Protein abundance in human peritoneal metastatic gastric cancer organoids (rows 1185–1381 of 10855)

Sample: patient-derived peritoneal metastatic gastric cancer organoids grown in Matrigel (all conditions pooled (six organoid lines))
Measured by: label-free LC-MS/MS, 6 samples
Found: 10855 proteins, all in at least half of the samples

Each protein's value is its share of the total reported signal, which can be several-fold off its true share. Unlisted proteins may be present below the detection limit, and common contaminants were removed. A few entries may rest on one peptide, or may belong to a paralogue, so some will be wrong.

DDX6 | 0.016%
RANBP2 | 0.016%
CALB2 | 0.016%
IDH3G | 0.016%
HSD17B11 | 0.016%
SMS | 0.016%
SNRPA | 0.016%
S100A14 | 0.016%, found in 5 of 6
NDUFS2 | 0.016%
SNX12 | 0.016%
UGT1A1 | 0.016%
HIBCH | 0.016%
NPC2 | 0.016%
BZW2 | 0.016%
TMEM30A | 0.016%
HMGCS1 | 0.016%
RBM8A | 0.016%
STRBP | 0.016%
ACAT2 | 0.016%
HCCS | 0.016%
CD151 | 0.016%
STMN2 | 0.016%
DCTN2 | 0.016%
XPO1 | 0.016%
SLC25A4 | 0.016%
ATP6V0D1 | 0.016%
RCN1 | 0.016%, found in 5 of 6
MRPL1 | 0.016%
PDXDC1 | 0.016%
FARSA | 0.015%
PPM1G | 0.015%
HDLBP | 0.015%
SNRPF | 0.015%
CEPT1 | 0.015%
AKR1B1 | 0.015%
ESYT1 | 0.015%
CLDN18 | 0.015%
LSS | 0.015%
SF3A1 | 0.015%
VPS29 | 0.015%
CAD | 0.015%
ELOC | 0.015%
EIF1AX | 0.015%
FEN1 | 0.015%
GCDH | 0.015%
SRRM2 | 0.015%
SMARCA5 | 0.015%
FLNA | 0.015%
EIF3H | 0.015%
PCMT1 | 0.015%
MCCC2 | 0.015%
EHD4 | 0.015%
GOT1 | 0.015%
CTNNA1 | 0.015%
NDUFS3 | 0.015%
UBE2M | 0.015%
WDR77 | 0.015%
IGF2BP2 | 0.015%
HEXA | 0.015%
LARS1 | 0.015%
APPL2 | 0.015%
HGF | 0.015%
ALDOC | 0.015%
CYFIP1 | 0.015%
PIR | 0.015%
GTPBP4 | 0.015%
DRG1 | 0.015%
RAB35 | 0.015%
CAPN5 | 0.015%
HARS1 | 0.015%
SLC12A2 | 0.015%
SKP1 | 0.015%
GART | 0.015%
SPCS1 | 0.015%
PLOD3 | 0.015%
DPP3 | 0.015%
MAOA | 0.015%
GGH | 0.015%
UFL1 | 0.015%
NDRG1 | 0.015%
SUPT16H | 0.015%
VAMP3 | 0.015%
SRM | 0.015%
RNPEP | 0.015%
PES1 | 0.015%
GNL3 | 0.015%
GPX4 | 0.015%
MAGT1 | 0.015%
ANKRD22 | 0.015%, found in 5 of 6
XPNPEP1 | 0.015%
TCOF1 | 0.015%
HPDL | 0.015%
PMM2 | 0.015%
ABCB9 | 0.015%
LRRC47 | 0.015%
IGF2BP3 | 0.015%
PABPC4 | 0.015%
PSMB2 | 0.015%
DNAJC3 | 0.015%
NAA15 | 0.015%
COPE | 0.015%
SNRPC | 0.015%
GRHPR | 0.015%
ALDH7A1 | 0.015%
DDRGK1 | 0.015%
ADAR | 0.015%
PDIA5 | 0.015%
PCK2 | 0.015%
LSM8 | 0.015%
MCM6 | 0.015%
PAK2 | 0.015%
GGCT | 0.015%
USP3 | 0.015%
CCDC47 | 0.014%
EML1 | 0.014%
HSP90AB2P | 0.014%
SPAG1 | 0.014%
VTA1 | 0.014%
HCFC1 | 0.014%
EIF3L | 0.014%
ATP6V0C | 0.014%
VARS1 | 0.014%
ADAM9 | 0.014%
TPD52 | 0.014%
TIMM50 | 0.014%
ITGA2 | 0.014%
ARHGAP1 | 0.014%
PGM3 | 0.014%
TIMM44 | 0.014%
SULT1A1 | 0.014%
RAP1B/RAP1BL | 0.014%
PKP2 | 0.014%
GNA11 | 0.014%
ADAM10 | 0.014%
CHD4 | 0.014%
PNN | 0.014%
ERGIC1 | 0.014%
FDFT1 | 0.014%
PAFAH1B1 | 0.014%
NDUFA5 | 0.014%
PREP | 0.014%
SDCBP | 0.014%
HNRNPUL1 | 0.014%
TES | 0.014%
NUP85 | 0.014%
RRS1 | 0.014%
MYO1D | 0.014%
SEC31A | 0.014%
SNX3 | 0.014%
NDUFB11 | 0.014%
MICOS13 | 0.014%
SLC35B2 | 0.014%
NDUFAF2 | 0.014%
RAB33B | 0.014%
AP1B1 | 0.014%
EML4 | 0.014%
PICALM | 0.014%
PGLS | 0.014%
EPB41L2 | 0.014%
TAP1 | 0.014%
GOLGB1 | 0.014%
MTA2 | 0.014%
LSR | 0.014%
TNPO1 | 0.014%
APEH | 0.014%
MAP4 | 0.014%
NDUFA9 | 0.014%
WDR12 | 0.014%
CPSF6 | 0.014%
SEC23B | 0.014%
ACOT13 | 0.014%
PXDNL | 0.014%
ASAH1 | 0.014%
STT3B | 0.014%
STX7 | 0.014%
MRPS12 | 0.014%
MRPL38 | 0.014%
TPR | 0.014%
PPIC | 0.014%
GET3 | 0.014%
TMT1B | 0.014%
CTSA | 0.014%
MRPS23 | 0.014%
SNW1 | 0.014%
WWC3 | 0.014%
NT5C3A | 0.014%
HDHD3 | 0.014%
S100P | 0.014%
CDC5L | 0.014%
SRC | 0.014%
SGPL1 | 0.014%
PPT1 | 0.014%
RTRAF | 0.014%
GMPS | 0.014%
PLS3 | 0.013%
MRPS35 | 0.013%
SBDS | 0.013%